CELE_F52B5.3 (Probable ATP-dependent RNA helicase spindle-E) in Caenorhabditis elegans [Q20644]

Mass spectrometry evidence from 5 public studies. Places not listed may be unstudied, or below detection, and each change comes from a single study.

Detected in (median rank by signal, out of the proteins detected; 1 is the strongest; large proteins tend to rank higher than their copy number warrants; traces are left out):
- young adult — #2000 of 5400 (1 study)
- gonad — #1700 of 2700 (1 study)
- whole organism — #2500 of 4100 (2 studies, 2000 to 3000)
- whole animal — #3500 of 6000 (1 study)